== H1-12, H1.12 linker histone, cluster member, Equus caballus ==

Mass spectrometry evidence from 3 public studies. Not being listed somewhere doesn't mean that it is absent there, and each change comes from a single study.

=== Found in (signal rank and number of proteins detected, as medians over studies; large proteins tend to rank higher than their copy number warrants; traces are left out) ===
- endometrium  #14 of 2000 (1 study)
- articular cartilage  #780 of 3000 (1 study)
- superficial digital flexor tendon  #2700 of 4600 (1 study)